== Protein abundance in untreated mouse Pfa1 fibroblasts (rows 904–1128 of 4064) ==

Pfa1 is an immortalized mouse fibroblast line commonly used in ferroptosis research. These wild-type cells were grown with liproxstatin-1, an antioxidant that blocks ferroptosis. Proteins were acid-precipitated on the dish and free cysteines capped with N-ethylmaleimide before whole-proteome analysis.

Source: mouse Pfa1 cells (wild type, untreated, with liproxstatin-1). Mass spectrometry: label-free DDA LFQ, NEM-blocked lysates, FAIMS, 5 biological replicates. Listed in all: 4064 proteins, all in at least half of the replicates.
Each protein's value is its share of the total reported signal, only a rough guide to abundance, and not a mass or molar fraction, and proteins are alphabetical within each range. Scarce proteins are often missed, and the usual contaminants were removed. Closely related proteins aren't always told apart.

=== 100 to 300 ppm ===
Alanyl-tRNA editing protein Aarsd1 (Aarsd1) [Q3THG9]
ATP-dependent translocase ABCB1 (Abcb1b) [P06795]
Very long-chain specific acyl-CoA dehydrogenase, mitochondrial (Acadvl) [P50544]
Acyl-coenzyme A thioesterase 9, mitochondrial (Acot9/Acot10) [Q9R0X4]
Alkyldihydroxyacetonephosphate synthase, peroxisomal (Agps) [Q8C0I1]
AHNAK nucleoprotein 2 (Ahnak2) [A0A7N9VR94]
A-kinase anchor protein 8 (Akap8) [Q9DBR0]
Aldose reductase-related protein 2 (Akr1b8) [P45377]
Mitochondrial 10-formyltetrahydrofolate dehydrogenase (Aldh1l2) [Q8K009]
Rho GTPase-activating protein 1 (Arhgap1) [Q5FWK3]
Arf-GAP with SH3 domain, ANK repeat and PH domain-containing protein 1 (Asap1) [Q9QWY8]
ATP synthase F(0) complex subunit g, mitochondrial (Atp5mg) [Q9CPQ8]
V-type proton ATPase catalytic subunit A (Atp6v1a) [P50516]
V-type proton ATPase subunit C 1 (Atp6v1c1) [Q9Z1G3]
Beta-2-microglobulin (B2m) [P01887]
Large proline-rich protein BAG6 (Bag6) [Q9Z1R2]
Barrier-to-autointegration factor (Banf1) [O54962]
Apoptosis regulator BAX (Bax) [Q07813]
B-cell receptor-associated protein 31 (Bcap31) [Q61335]
BH3-interacting domain death agonist (Bid) [P70444]
Dual E2 ubiquitin-conjugating enzyme/E3 ubiquitin-protein ligase BIRC6 (Birc6) [O88738]
Bleomycin hydrolase (Blmh) [Q8R016]
Biliverdin reductase A (Blvra) [Q9CY64]
Ribosome biogenesis protein BRX1 homolog (Brix1) [Q9DCA5]
Transcription factor BTF3 homolog 4 (Btf3l4) [Q9CQH7]
Bystin (Bysl) [O54825]
Macrophage-capping protein (Capg) [P24452]
Calpain small subunit 1 (Capns1) [O88456]
Chromobox protein homolog 1 (Cbx1) [P83917]
Chromodomain-helicase-DNA-binding protein 4 (Chd4) [Q6PDQ2]
Chromatin target of PRMT1 protein (Chtop) [Q9CY57]
Anamorsin (Ciapin1) [Q8WTY4]
CCHC-type zinc finger nucleic acid binding protein (Cnbp) [P53996]
Calponin-2 (Cnn2) [Q08093]
Coronin-1B (Coro1b) [Q9WUM3]
Copine-1 (Cpne1) [Q8C166]
Crk-like protein (Crkl) [P47941]
Casein kinase II subunit alpha' (Csnk2a2) [O54833]
Drebrin (Dbn1) [Q9QXS6]
Probable ATP-dependent RNA helicase DDX23 (Ddx23) [D3Z0M9]
Probable ATP-dependent RNA helicase DDX27 (Ddx27) [Q921N6]
Probable ATP-dependent RNA helicase DDX46 (Ddx46) [Q569Z5]
Probable ATP-dependent RNA helicase DDX47 (Ddx47) [Q9CWX9]
Protein DEK (Dek) [Q7TNV0]
Exosome complex exonuclease RRP44 (Dis3) [Q9CSH3]
H/ACA ribonucleoprotein complex subunit DKC1 (Dkc1) [Q9ESX5]
Dynamin-1-like protein (Dnm1l) [Q8K1M6]
DNA (cytosine-5)-methyltransferase 1 (Dnmt1) [P13864]
Protein dpy-30 homolog (Dpy30) [Q99LT0]
Developmentally-regulated GTP-binding protein 2 (Drg2) [Q9QXB9]
Cytoplasmic dynein 1 light intermediate chain 1 (Dync1li1) [Q8R1Q8]
Dynein light chain roadblock-type 1 (Dynlrb1) [P62627]
Enoyl-CoA hydratase, mitochondrial (Echs1) [Q8BH95]
Enoyl-CoA delta isomerase 1, mitochondrial (Eci1) [P42125]
Proteasome adapter and scaffold protein ECM29 (Ecpas) [Q6PDI5]
Enhancer of mRNA-decapping protein 4 (Edc4) [Q3UJB9]
Endothelial differentiation-related factor 1 (Edf1) [Q9JMG1]
EH domain-containing protein 1 (Ehd1) [Q9WVK4]
Eukaryotic translation initiation factor 1 (Eif1) [P48024]
Eukaryotic translation initiation factor 3 subunit K (Eif3k) [Q9DBZ5]
Zinc phosphodiesterase ELAC protein 2 (Elac2) [Q80Y81]
Emerin (Emd) [O08579]
Band 4.1-like protein 2 (Epb41l2) [O70318]
Endoplasmic reticulum resident protein 44 (Erp44) [Q9D1Q6]
Ezrin (Ezr) [P26040]
Phenylalanine--tRNA ligase alpha subunit (Farsa) [Q8C0C7]
Peptidyl-prolyl cis-trans isomerase FKBP3 (Fkbp3) [Q62446]
FMR1 autosomal homolog 2 (Fxr2) [A0A991EKZ2]
Galactokinase (Galk1) [Q9R0N0]
Elongation factor G, mitochondrial (Gfm1) [Q8K0D5]
Guanine nucleotide-binding protein G(i) subunit alpha-2 (Gnai2) [P08752]
Guanine nucleotide-binding protein G(I)/G(S)/G(T) subunit beta-1 (Gnb1) [P62874]
Glycerol-3-phosphate dehydrogenase, mitochondrial (Gpd2) [Q64521]
Growth factor receptor-bound protein 2 (Grb2) [Q60631]
Glutathione S-transferase Mu 2 (Gstm2) [P15626]
GTP-binding protein 4 (Gtpbp4) [Q99ME9]
Histone deacetylase 2 (Hdac2) [P70288]
HEAT repeat-containing protein 1 (Heatr1) [G3X9B1]
HEAT repeat-containing protein 3 (Heatr3) [Q8BQM4]
Hydroxymethylglutaryl-CoA synthase, cytoplasmic (Hmgcs1) [Q8JZK9]
Hyaluronan mediated motility receptor (Hmmr) [Q00547]
Heterogeneous nuclear ribonucleoprotein H2 (Hnrnph2) [P70333]
Huntingtin-interacting protein K (Hypk) [Q9CR41]
Isocitrate dehydrogenase [NADP] cytoplasmic (Idh1) [O88844]
Interferon-induced transmembrane protein 3 (Ifitm3) [Q9CQW9]
Inositol monophosphatase 1 (Impa1) [O55023]
Kinesin-like protein KIF11 (Kif11) [Q6P9P6]
Importin subunit alpha-4 (Kpna3) [O35344]
Laminin subunit gamma-1 (Lamc1) [P02468]
La-related protein 1 (Larp1) [Q6ZQ58]
Mitochondrial proton/calcium exchanger protein (Letm1) [Q9Z2I0]
DNA ligase 1 (Lig1) [P37913]
Prolow-density lipoprotein receptor-related protein 1 (Lrp1) [Q91ZX7]
Leucine-rich repeat-containing protein 47 (Lrrc47) [Q505F5]
Leucine-rich repeat flightless-interacting protein 1 (Lrrfip1) [Q3UZ39]
U6 snRNA-associated Sm-like protein LSm5 (Lsm5) [P62322]
Putative RNA-binding protein Luc7-like 1 (Luc7l) [Q9CYI4]
Core histone macro-H2A.1 (Macroh2a1) [Q9QZQ8]
Dual specificity mitogen-activated protein kinase kinase 2 (Map2k2) [Q63932]
Mitogen-activated protein kinase 1 (Mapk1) [P63085]
RING-type E3 ubiquitin transferase (Marchf10) [E9PX79]
MARCKS-related protein (Marcksl1) [P28667]
Protein MEMO1 (Memo1) [Q91VH6]
Proliferation marker protein Ki-67 (Mki67) [E9PVX6]
Muskelin (Mkln1) [O89050]
Small ribosomal subunit protein bS16m (Mrps16) [Q9CPX7]
Small ribosomal subunit protein uS2m (Mrps2) [Q924T2]
Small ribosomal subunit protein mS23 (Mrps23) [Q8VE22]
Protein LYRIC (Mtdh) [Q80WJ7]
Exosome RNA helicase MTR4 (Mtrex) [Q9CZU3]
Myeloid-derived growth factor (Mydgf) [Q9CPT4]
Myelin expression factor 2 (Myef2) [Q8C854]
N-acetylneuraminate-9-phosphate synthase (Nans) [Q99J77]
Nucleosome assembly protein 1-like 4 (Nap1l4) [Q78ZA7]
Asparaginyl-tRNA synthetase (Nars2) [Q8BGV0]
Non-SMC condensin I complex, subunit G (Ncapg) [E9PWG6]
Condensin complex subunit 2 (Ncaph) [Q8C156]
Nuclear cap-binding protein subunit 1 (Ncbp1) [Q3UYV9]
NADH dehydrogenase [ubiquinone] 1 beta subcomplex subunit 10 (Ndufb10) [Q9DCS9]
NADH-ubiquinone oxidoreductase 75 kDa subunit, mitochondrial (Ndufs1) [Q91VD9]
Protein Niban 1 (Niban1) [Q3UW53]
Nuclear protein localization protein 4 homolog (Nploc4) [A0A991EQV5]
Vesicle-fusing ATPase (Nsf) [P46460]
7-methylguanosine phosphate-specific 5'-nucleotidase (Nt5c3b) [Q3UFY7]
ADP-sugar pyrophosphatase (Nudt5) [Q9JKX6]
Nucleoporin NUP35 (Nup35) [Q8R4R6]
Nuclear pore complex protein Nup50 (Nup50) [Q9JIH2]
Nuclear transport factor 2 (Nutf2) [P61971]
2-oxoglutarate dehydrogenase complex component E1 (Ogdh) [Q60597]
Osteoclast-stimulating factor 1 (Ostf1) [Q62422]
Ubiquitin thioesterase OTUB1 (Otub1) [Q7TQI3]
Prolyl 4-hydroxylase subunit alpha-1 (P4ha1) [Q60715]
Platelet-activating factor acetylhydrolase IB subunit alpha1 (Pafah1b3) [Q61205]
Palladin (Palld) [Q9ET54]
Phosphoenolpyruvate carboxykinase [GTP], mitochondrial (Pck2) [Q8BH04]
Pyruvate dehydrogenase E1 component subunit beta, mitochondrial (Pdhb) [Q9D051]
Pyridoxal kinase (Pdxk) [Q8K183]
Prefoldin subunit 2 (Pfdn2) [O70591]
Prefoldin subunit 5 (Pfdn5) [Q9WU28]
Serine/threonine-protein phosphatase PGAM5, mitochondrial (Pgam5) [Q8BX10]
Phosphoglucomutase-1 (Pgm1) [Q9D0F9]
Membrane-associated progesterone receptor component 1 (Pgrmc1) [O55022]
Phosphatidylinositol-binding clathrin assembly protein (Picalm) [Q7M6Y3]
Peptidyl-prolyl cis-trans isomerase NIMA-interacting 4 (Pin4) [Q9CWW6]
Phospholipase A-2-activating protein (Plaa) [P27612]
Perilipin-3 (Plin3) [Q9DBG5]
DNA-directed RNA polymerases I and III subunit RPAC1 (Polr1c) [P52432]
DNA-directed RNA polymerase II subunit RPB1 (Polr2a) [P08775]
DNA-directed RNA polymerase II subunit RPB2 (Polr2b) [Q8CFI7]
NADPH--cytochrome P450 reductase (Por) [P37040]
Protein phosphatase 1 regulatory subunit 12A (Ppp1r12a) [Q9DBR7]
Polyglutamine-binding protein 1 (Pqbp1) [Q91VJ5]
cAMP-dependent protein kinase type II-alpha regulatory subunit (Prkar2a) [P12367]
Glucosidase 2 subunit beta (Prkcsh) [O08795]
U4/U6 small nuclear ribonucleoprotein Prp3 (Prpf3) [Q922U1]
Pre-mRNA-processing factor 40 homolog A (Prpf40a) [Q9R1C7]
Ribose-phosphate pyrophosphokinase 2 (Prps2) [Q9CS42]
Phosphoribosyl pyrophosphate synthase-associated protein 2 (Prpsap2) [Q8R574]
Protein PRRC2C (Prrc2c) [Q3TLH4]
PC4 and SFRS1-interacting protein (Psip1) [Q99JF8]
Proteasome assembly chaperone 1 (Psmg1) [Q9JK23]
Periodic tryptophan protein 2 homolog (Pwp2) [Q8BU03]
Pyrroline-5-carboxylate reductase 2 (Pycr2) [Q922Q4]
KH domain-containing RNA-binding protein QKI (Qki) [Q9QYS9]
Ras-related protein Rab-1B (Rab1b) [Q9D1G1]
Ras-related protein Rab-2A (Rab2a) [P53994]
Ras-related protein Rab-5A (Rab5a) [Q9CQD1]
DNA repair protein RAD50 (Rad50) [P70388]
RNA-binding motif, single-stranded-interacting protein 2 (Rbms2) [Q8VC70]
Reticulocalbin-1 (Rcn1) [Q05186]
Oligoribonuclease, mitochondrial (Rexo2) [Q9D8S4]
E3 ubiquitin-protein ligase RING2 (Rnf2) [Q9CQJ4]
Ribosome production factor 2 homolog (Rpf2) [Q9JJ80]
Ribonucleoside-diphosphate reductase large subunit (Rrm1) [P07742]
Ribonucleoside-diphosphate reductase subunit M2 (Rrm2) [P11157]
Protein S100-A4 (S100a4) [P07091]
Retinoid-inducible serine carboxypeptidase (Scpep1) [Q920A5]
Protein SEC13 homolog (Sec13) [Q9D1M0]
Protein transport protein Sec61 subunit beta (Sec61b) [Q9CQS8]
Selenide, water dikinase 1 (Sephs1) [Q8BH69]
Electrogenic aspartate/glutamate antiporter SLC25A13, mitochondrial (Slc25a13) [Q9QXX4]
STE20-like serine/threonine-protein kinase (Slk) [O54988]
Small acidic protein (Smap) [Q9R0P4]
Structural maintenance of chromosomes protein 2 (Smc2) [Q8CG48]
Structural maintenance of chromosomes flexible hinge domain-containing protein 1 (Smchd1) [Q6P5D8]
U5 small nuclear ribonucleoprotein 40 kDa protein (Snrnp40) [Q6PE01]
U1 small nuclear ribonucleoprotein 70 kDa (Snrnp70) [Q62376]
Sorting nexin-2 (Snx2) [Q9CWK8]
Sorting nexin-3 (Snx3) [O70492]
Sorting nexin-5 (Snx5) [Q9D8U8]
Superoxide dismutase [Mn], mitochondrial (Sod2) [P09671]
Sequestosome-1 (Sqstm1) [Q64337]
Serine/arginine repetitive matrix protein 1 (Srrm1) [Q52KI8]
Serine/arginine-rich splicing factor 5 (Srsf5) [O35326]
E3 ubiquitin-protein ligase CHIP (Stub1) [Q9WUD1]
Succinate--CoA ligase [ADP-forming] subunit beta, mitochondrial (Sucla2) [Q9Z2I9]
Transcription elongation factor SPT6 (Supt6h) [Q62383]
Surfeit locus protein 4 (Surf4) [Q64310]
Synaptojanin-2 (Synj2) [Q9D2G5]
Tax1-binding protein 3 (Tax1bp3) [Q9DBG9]
Thimet oligopeptidase (Thop1) [Q8C1A5]
Mitochondrial import inner membrane translocase subunit TIM44 (Timm44) [O35857]
Mitochondrial import inner membrane translocase subunit TIM50 (Timm50) [Q9D880]
Transmembrane emp24 domain-containing protein 10 (Tmed10) [Q9D1D4]
Tropomodulin-3 (Tmod3) [Q9JHJ0]
Thioredoxin-related transmembrane protein 1 (Tmx1) [Q8VBT0]
Mitochondrial import receptor subunit TOM70 (Tomm70) [Q9CZW5]
Tumor protein D54 (Tpd52l2) [Q9CYZ2]
Transformer-2 protein homolog beta (Tra2b) [P62996]
Thyroid receptor-interacting protein 6 (Trip6) [Q9Z1Y4]
Splicing factor U2AF 35 kDa subunit (U2af1) [Q9D883]
UDP-N-acetylhexosamine pyrophosphorylase-like protein 1 (Uap1l1) [Q3TW96]
SUMO-activating enzyme subunit 2 (Uba2) [Q9Z1F9]
Ubiquitin-conjugating enzyme E2 C (Ube2c) [Q9D1C1]
Ubiquitin-conjugating enzyme E2 D3 (Ube2d3) [P61079]
SUMO-conjugating enzyme UBC9 (Ube2i) [P63280]
Ubiquitin carboxyl-terminal hydrolase isozyme L3 (Uchl3) [Q9JKB1]
UDP-glucose:glycoprotein glucosyltransferase 1 (Uggt1) [Q6P5E4]
Cytochrome b-c1 complex subunit Rieske, mitochondrial (Uqcrfs1) [Q9CR68]
U3 small nucleolar RNA-associated protein 15 homolog (Utp15) [Q8C7V3]
U3 small nucleolar RNA-associated protein 4 homolog (Utp4) [Q8R2N2]
Ribosome biogenesis protein WDR12 (Wdr12) [Q9JJA4]
Serine/threonine-protein kinase WNK1 (Wnk1) [P83741]
5'-3' exoribonuclease 2 (Xrn2) [Q9DBR1]
Protein ZNRD2 (Znrd2) [P56873]